## ALDH3B1 Aldehyde dehydrogenase in Canis lupus

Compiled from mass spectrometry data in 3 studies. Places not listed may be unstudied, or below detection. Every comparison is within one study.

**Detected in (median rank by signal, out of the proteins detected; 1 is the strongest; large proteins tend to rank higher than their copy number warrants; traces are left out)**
mammary tumor  no. 1400 of 2000 (1 study)

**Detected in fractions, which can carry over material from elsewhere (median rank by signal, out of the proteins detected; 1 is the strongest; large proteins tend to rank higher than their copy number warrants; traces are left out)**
MDCK cells, extracellular vesicles  no. 30 of 570 (1 study)

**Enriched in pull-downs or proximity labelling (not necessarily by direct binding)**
claudin 10b pull-down vs GFP alone [anti-GFP pull-downs from MDCK-C7 cells expressing tagged human claudins or GFP]: 2.2x (n=4)
claudin 24 pull-down vs GFP alone [anti-GFP pull-downs from MDCK-C7 cells expressing tagged human claudins or GFP]: 3.3x (n=4)
claudin 5 pull-down vs GFP alone [anti-GFP pull-downs from MDCK-C7 cells expressing tagged human claudins or GFP]: 2.4x (n=4)